Title: Rattus norvegicus Hpd (4-hydroxyphenylpyruvate dioxygenase)

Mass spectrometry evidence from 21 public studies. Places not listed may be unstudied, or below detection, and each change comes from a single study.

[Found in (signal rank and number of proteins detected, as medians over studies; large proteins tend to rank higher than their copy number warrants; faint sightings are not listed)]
- liver [rank 88 of 3000 (14 studies, middle half 74 to 120)]
- primary hepatocytes [rank 110 of 2200 (1 study)]
- kidney tubules [rank 350 of 5900 (1 study)]
- kidney [rank 300 of 4000 (6 studies, 140 to 320)]
- lung [rank 390 of 5100 (1 study)]
- liver microtissues [rank 300 of 880 (1 study)]
- glomerulus [rank 900 of 6200 (1 study)]
- urine [rank 770 of 1900 (1 study)]

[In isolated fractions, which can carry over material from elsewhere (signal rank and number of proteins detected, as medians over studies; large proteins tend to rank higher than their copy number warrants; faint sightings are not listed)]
- primary hepatocytes, culture medium [rank 45 of 720 (1 study)]
- outer renal cortex, depleted of abundant proteins [rank 81 of 1500 (1 study)]
- juxtamedullary renal cortex, depleted of abundant proteins [rank 93 of 1500 (1 study)]
- liver, microsomes [rank 530 of 5400 (1 study)]

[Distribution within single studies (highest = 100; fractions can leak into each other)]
- liver 100, kidney 22, skeletal muscle 1, lung 1
- kidney 100, lung 78

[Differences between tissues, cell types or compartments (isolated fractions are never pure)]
- brain vs liver — Rattus norvegicus — quantified only in liver (n=3)
- kidney vs lung — Rattus norvegicus — 29× higher (n=8, technical repeats)
- kidney vs liver — Rattus norvegicus — 2.6× lower (n=3)
- tubules vs glomeruli, after ex vivo perifusion — Rattus norvegicus — 3.2× higher (n=3)
- liver vs brain — Rattus norvegicus — quantified only in liver (n=8, technical repeats)
- testis vs liver, both fresh frozen — Rattus norvegicus — quantified only in liver frozen (n=4)
- testis vs liver — Rattus norvegicus — quantified only in liver (n=3)